Title: SAOUHSC_02828 – VOC domain-containing protein in Staphylococcus aureus

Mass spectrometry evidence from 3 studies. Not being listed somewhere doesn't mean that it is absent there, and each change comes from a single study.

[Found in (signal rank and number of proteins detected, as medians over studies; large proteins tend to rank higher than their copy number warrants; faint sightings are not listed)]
cultured cells; rank 820 of 1400 (2 studies, 780 to 860)

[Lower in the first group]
A549 cell infection environment vs TSB medium [ciprofloxacin-sensitive Staphylococcus aureus (strain NCTC 8325 background)]: 1.7-fold (n=3)
ciprofloxacin-resistant vs ciprofloxacin-sensitive strain, both in TSB medium [ciprofloxacin-resistant Staphylococcus aureus (strain NCTC 8325 background) vs ciprofloxacin-sensitive Staphylococcus aureus (strain NCTC 8325 background)]: 1.8-fold (n=3)
monensin-resistant mutant 3 vs susceptible parent strain [Staphylococcus aureus USA300 JE2 strains grown in Mueller-Hinton broth]: 1.4-fold (n=2)